Title: Snrpd3 Small nuclear ribonucleoprotein Sm D3, Mus musculus (entries 1 to 225 of 450)

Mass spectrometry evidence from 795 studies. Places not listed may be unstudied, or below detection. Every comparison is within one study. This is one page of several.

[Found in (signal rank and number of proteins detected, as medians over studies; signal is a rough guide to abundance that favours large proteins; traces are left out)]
- forebrain excitatory neurons [#97 of 4700 (1 study)]
- cecal submucosal edema [#78 of 2100 (1 study)]
- inhibitory forebrain neurons [#110 of 3800 (1 study)]
- thymus [#160 of 7800 (3 studies, 140 to 570)]
- marginal zone B cells [#140 of 4900 (1 study)]
- splenic marginal zone B cells [#140 of 4900 (1 study)]
- pluripotent stem cells [#180 of 7000 (1 study)]
- spinal cord macrophages [#230 of 8400 (1 study)]
- splenic red pulp macrophages [#230 of 6400 (1 study)]
- activated splenocytes [#230 of 5000 (1 study)]
- small cell lung cancer cells [#240 of 5700 (1 study)]
- MEF cells [#230 of 5100 (1 study)]
- activated T cells [#150 of 2300 (1 study)]
- blood myeloid cells [#250 of 6000 (1 study)]
- pancreatic epithelial cells [#240 of 5400 (1 study)]
- neural retina [#270 of 6200 (2 studies, 140 to 400)]
- cultured microglia [#290 of 7000 (1 study)]
- mIMCD-3 cells [#240 of 5100 (2 studies, 140 to 350)]
- bone marrow pro/pre-B cells [#220 of 4200 (1 study)]
- round spermatids [#280 of 6100 (2 studies, 210 to 360)]
- γδT17 cells [#290 of 6100 (1 study)]
- Neuro-2a cells [#270 of 5200 (4 studies, 100 to 310)]
- peritoneal macrophages [#310 of 6800 (1 study)]
- leukemia stem cells [#300 of 6100 (2 studies, 200 to 390)]
- microglia [#290 of 5600 (10 studies, middle half 100 to 490)]
- primary myoblasts [#280 of 5000 (2 studies, 220 to 330)]
- Hepa 1-6 cells [#300 of 6100 (2 studies, 180 to 430)]
- liver-recruited macrophages [#270 of 4600 (1 study)]
- hematopoietic progenitor cells [#330 of 6600 (1 study)]
- J774A.1 cells [#320 of 5900 (1 study)]
- gastruloids [#300 of 5000 (1 study)]
- mammary tumor cells [#220 of 2800 (2 studies, 94 to 340)]
- head [#320 of 5800 (1 study)]
- cardiac outflow tract [#340 of 6200 (1 study)]
- natural killer cells [#300 of 4600 (2 studies, 180 to 410)]
- retinal progenitor cells [#300 of 4700 (1 study)]
- activated B cells [#390 of 7800 (2 studies, 350 to 440)]
- spleen B cells [#350 of 5900 (2 studies, 240 to 460)]
- embryonic cerebral cortex [#360 of 6200 (2 studies, 150 to 560)]
- muscle stem cells [#350 of 5900 (2 studies, 320 to 380)]
- C2C12 cells [#360 of 6100 (2 studies, 280 to 440)]
- cancer-associated fibroblasts [#350 of 5500 (1 study)]
- hepatoma cells [#440 of 8600 (1 study)]
- fetal liver HSPCs [#300 of 3800 (1 study)]
- jejunum [#360 of 5400 (3 studies, 170 to 500)]
- naive CD8+ T cells [#340 of 4700 (2 studies, 250 to 430)]
- lung adenocarcinoma cells [#370 of 5500 (1 study)]
- blood progenitor cells [#460 of 8300 (1 study)]
- cytotoxic T cells [#420 of 6600 (5 studies, 350 to 680)]
- bone marrow inflammatory monocytes [#420 of 6700 (1 study)]
- somites [#460 of 7500 (1 study)]
- preCFU-E bone marrow progenitors [#360 of 4400 (1 study)]
- spermatocytes [#450 of 7000 (1 study)]
- AML12 cells [#350 of 4100 (3 studies, 300 to 560)]
- cortical GFP-negative cells [#340 of 3900 (2 studies, 210 to 470)]
- pre-B cells [#300 of 3000 (2 studies, 70 to 530)]
- BMA3.1A7 cells [#410 of 5500 (1 study)]
- IMG microglial cells [#480 of 7700 (2 studies, 300 to 670)]
- rod photoreceptors [#180 of 1100 (1 study)]
- neural progenitor cells [#270 of 2400 (3 studies, 220 to 510)]
- tenocytes [#440 of 6200 (1 study)]
- preMegE bone marrow progenitors [#370 of 4200 (1 study)]
- CD8+ T cells [#460 of 6500 (15 studies, middle half 330 to 650)]
- CGR8 cells [#450 of 6000 (1 study)]
- anterior presomitic mesoderm [#510 of 7500 (1 study)]
- Pfa1 cells [#380 of 4100 (1 study)]
- Hoxb8 progenitor cells [#410 of 4800 (1 study)]
- BV-2 cells [#460 of 6000 (5 studies, 310 to 1400)]
- cerebral microvessels [#280 of 2300 (1 study)]
- bone marrow [#310 of 2600 (5 studies, 150 to 820)]
- calvarial osteoblasts [#420 of 4800 (1 study)]
- activated CD4+ T cells [#410 of 4600 (2 studies, 400 to 430)]
- CD4+ T cells [#480 of 6100 (9 studies, middle half 270 to 660)]
- astrocytes [#510 of 6800 (2 studies, 190 to 820)]
- posterior presomitic mesoderm [#540 of 7400 (1 study)]
- immortalized bone marrow-derived macrophages [#420 of 4400 (5 studies, 380 to 740)]
- spleen [#490 of 6100 (13 studies, middle half 220 to 1000)]
- macrophages [#460 of 5500 (2 studies, 240 to 680)]
- embryonic fibroblasts [#430 of 4700 (25 studies, middle half 300 to 870)]
- aortic root [#310 of 2400 (1 study)]
- MutuDC cells [#510 of 6400 (1 study)]
- tail tendon [#310 of 2300 (1 study)]
- embryonic stem cells [#460 of 4900 (26 studies, middle half 210 to 640)]
- midbrain [#470 of 5100 (1 study)]
- Pfa1 embryonic fibroblasts [#290 of 1900 (1 study)]
- glomerulus [#440 of 4200 (5 studies, 46 to 1300)]
- bone marrow stromal cells [#200 of 800 (1 study)]
- LSK hematopoietic stem and progenitor cells [#270 of 1500 (1 study)]
- neocortex [#510 of 5100 (1 study)]
- pancreatic cancer cells [#610 of 7100 (1 study)]
- cortical cultures (Mus musculus with Human alphaherpesvirus 1) [#480 of 4100 (1 study)]
- ovary [#620 of 6900 (2 studies, 310 to 930)]
- small intestine epithelium [#490 of 4200 (2 studies, 420 to 560)]
- blastocyst [#490 of 4200 (5 studies, 350 to 550)]
- Hoxb8-derived macrophages [#540 of 5100 (2 studies, 400 to 680)]
- intestinal epithelial cells [#650 of 7300 (1 study)]
- MIN6 cells [#570 of 5600 (2 studies, 510 to 630)]
- hippocampal neurons [#650 of 7300 (2 studies, 550 to 760)]
- RAW264.7 cells [#470 of 3800 (6 studies, 290 to 880)]
- C2C12 myotubes [#470 of 3800 (3 studies, 360 to 560)]
- retina [#430 of 3100 (13 studies, middle half 230 to 690)]
- iKras PDAC cells [#550 of 5100 (1 study)]
- forearm bone [#630 of 6400 (1 study)]
- dentate gyrus granule cell layer [#480 of 3700 (1 study)]
- gonadal adipose tissue [#640 of 6400 (1 study)]
- NCU10K cells [#480 of 3600 (1 study)]
- intestinal organoids [#550 of 4600 (3 studies, 470 to 780)]
- skeletal muscle endothelial cells [#230 of 810 (1 study)]
- kidney medullary cells [#530 of 4200 (1 study)]
- large intestine [#700 of 7300 (1 study)]
- femur [#500 of 3700 (2 studies, 320 to 690)]
- Ba/F3 cells [#580 of 4900 (3 studies, 520 to 880)]
- pelvis [#660 of 6100 (1 study)]
- EpH4 cells [#360 of 1800 (1 study)]
- stomach [#750 of 7700 (3 studies, 580 to 940)]
- mast cells [#690 of 6600 (1 study)]
- bone marrow monocytes [#550 of 4100 (1 study)]
- C2C12 myoblasts [#360 of 1700 (1 study)]
- spermatogonia [#660 of 5900 (2 studies, 420 to 910)]
- calvaria [#580 of 4600 (1 study)]
- glomeruli [#860 of 9700 (1 study)]
- heart endothelial cells [#250 of 820 (1 study)]
- bEnd.3 cells [#640 of 5300 (2 studies, 310 to 970)]
- neural stem cells [#530 of 3600 (4 studies, 240 to 1300)]
- alveolar macrophages [#570 of 4000 (1 study)]
- spleen T cells [#520 of 3300 (1 study)]
- AML cells [#680 of 5600 (1 study)]
- nucleus pulposus [#600 of 4300 (1 study)]
- RAW264.7 cells (Mus musculus with Streptococcus suis) [#490 of 2800 (1 study)]
- bone marrow myeloid cells [#160 of 300 (1 study)]
- cortical cultures [#490 of 2700 (2 studies, 480 to 500)]
- lung neutrophils [#600 of 4000 (2 studies, 520 to 680)]
- small intestine [#800 of 6900 (1 study)]
- splenic CD4+ T cells [#400 of 1700 (1 study)]
- frontal cortex [#710 of 5400 (2 studies, 420 to 1000)]
- bone marrow-derived macrophages [#580 of 3600 (13 studies, middle half 440 to 840)]
- primary neurons [#940 of 9200 (1 study)]
- hematopoietic stem cells [#390 of 1500 (3 studies, 270 to 710)]
- lung endothelial cells [#300 of 900 (1 study)]
- subcutaneous white adipose tissue [#780 of 6100 (3 studies, 680 to 1700)]
- Hoxb8-derived neutrophils [#620 of 3900 (1 study)]
- neuroblastoma tumor [#910 of 8200 (2 studies, 400 to 1400)]
- bone marrow neutrophils [#590 of 3400 (3 studies, 230 to 970)]
- cerebellum [#680 of 4500 (10 studies, middle half 370 to 900)]
- osteoclasts [#590 of 3400 (1 study)]
- intestinal crypts [#650 of 4100 (1 study)]
- LM3 cells [#780 of 5800 (1 study)]
- suprachiasmatic nucleus [#400 of 1500 (1 study)]
- peritoneal exudate cells [#730 of 4700 (1 study)]
- CLU177 cells [#680 of 4100 (1 study)]
- tibialis anterior muscle [#580 of 3000 (1 study)]
- intestine [#830 of 6000 (4 studies, 380 to 1900)]
- Th2 cells [#930 of 7200 (2 studies, 550 to 1300)]
- colon epithelial cells [#760 of 4700 (5 studies, 450 to 4000)]
- GT1-7 cells [#670 of 3700 (1 study)]
- cone photoreceptors [#370 of 1100 (1 study)]
- prostate [#610 of 3100 (2 studies, 590 to 640)]
- embryo [#810 of 5400 (2 studies, 460 to 1200)]
- preosteoclasts [#830 of 5600 (1 study)]
- pancreas [#930 of 7000 (3 studies, 860 to 1900)]
- lung [#820 of 5400 (20 studies, middle half 680 to 1400)]
- cortical neurons [#780 of 4800 (8 studies, middle half 600 to 990)]
- muscle satellite cells [#600 of 2700 (1 study)]
- immortalized macrophages [#680 of 3400 (2 studies, 290 to 1100)]
- thoracic aorta [#1000 of 7900 (1 study)]
- glomerular endothelial cells [#750 of 4000 (1 study)]
- NIH-3T3 cells [#780 of 4300 (9 studies, middle half 590 to 940)]
- peritoneal mast cells [#820 of 4700 (1 study)]
- granulosa cells [#680 of 3200 (1 study)]
- 3T3-L1 adipocytes [#660 of 3000 (1 study)]
- visceral adipose tissue [#960 of 6300 (2 studies, 940 to 980)]
- RIL-175 cells [#530 of 1900 (1 study)]
- adipose tissue [#980 of 6500 (1 study)]
- skin [#630 of 2600 (4 studies, 350 to 1300)]
- type II pneumocytes [#490 of 1600 (1 study)]
- paw skin [#1000 of 6900 (2 studies, 810 to 1200)]
- dorsal root ganglion [#1100 of 7900 (3 studies, 870 to 2400)]
- cortical projection neurons [#470 of 1400 (1 study)]
- bone marrow-derived macrophages (Mus musculus with Mycobacterium avium) [#580 of 2100 (1 study)]
- testis [#960 of 5900 (7 studies, 160 to 2600)]
- hippocampal CA pyramidal cell layer [#780 of 3800 (1 study)]
- Y1 cells [#750 of 3400 (1 study)]
- mesangial cells [#760 of 3500 (1 study)]
- circle of Willis [#820 of 4000 (1 study)]
- T cells [#950 of 5100 (4 studies, 280 to 1800)]
- olfactory bulb [#820 of 3600 (3 studies, 320 to 1900)]
- T-cell blasts [#880 of 4100 (1 study)]
- superior mesenteric artery [#700 of 2400 (1 study)]
- embryo head [#1200 of 7400 (1 study)]
- brainstem [#1000 of 5000 (2 studies, 560 to 1500)]
- pancreatic cancer organoids [#1000 of 5100 (1 study)]
- periodontal ligament [#320 of 500 (1 study)]
- bone marrow-derived dendritic cells [#780 of 2900 (2 studies, 370 to 1200)]
- B cells [#1100 of 6000 (3 studies, 430 to 1700)]
- right atrium [#1100 of 5500 (2 studies, 610 to 1600)]
- pancreatic islets [#1100 of 5700 (6 studies, 490 to 2900)]
- CT26 cells [#680 of 2100 (1 study)]
- morula [#730 of 2400 (4 studies, 640 to 1000)]
- hepatocellular carcinoma tumor [#490 of 1100 (1 study)]
- cecum [#970 of 4200 (1 study)]
- germinal vesicle oocytes [#920 of 3800 (2 studies, 810 to 1000)]
- lineage-negative bone marrow cells [#960 of 4000 (1 study)]
- back skin [#920 of 3600 (1 study)]
- cortical neurons (Mus musculus with West Nile virus) [#1100 of 4800 (1 study)]
- pericytes [#1100 of 5000 (1 study)]
- left atrium [#1100 of 5300 (2 studies, 680 to 1600)]
- naive CD4+ T cells [#910 of 3500 (4 studies, 330 to 1000)]
- heart left ventricle [#830 of 2900 (3 studies, 740 to 1700)]
- kidney glomerulus [#1500 of 8800 (1 study)]
- cortical thymic epithelial cells [#860 of 2900 (1 study)]
- colon [#920 of 3300 (12 studies, middle half 810 to 1200)]
- kidney [#1200 of 5100 (23 studies, middle half 820 to 1600)]
- sciatic nerve [#1200 of 5500 (6 studies, 750 to 1400)]
- TtT/GF cells [#750 of 2000 (1 study)]
- forepaw [#1000 of 3500 (1 study)]
- subcutaneous adipose tissue [#1300 of 6200 (2 studies, 950 to 1700)]
- monocytic MDSCs [#740 of 1900 (1 study)]
- brain endothelial cells [#1000 of 3700 (6 studies, 230 to 1800)]
- colon secretory progenitor cells [#580 of 1100 (1 study)]
- lung fibroblasts [#1400 of 7100 (1 study)]
- colon crypt stem cells [#680 of 1600 (1 study)]
- brown adipose tissue [#1100 of 4300 (11 studies, middle half 1000 to 1700)]
- cardiomyocytes [#1100 of 3900 (2 studies, 890 to 1300)]
- hippocampal slice culture [#740 of 1800 (1 study)]
- epididymal white adipose tissue [#1200 of 4800 (5 studies, 1100 to 2600)]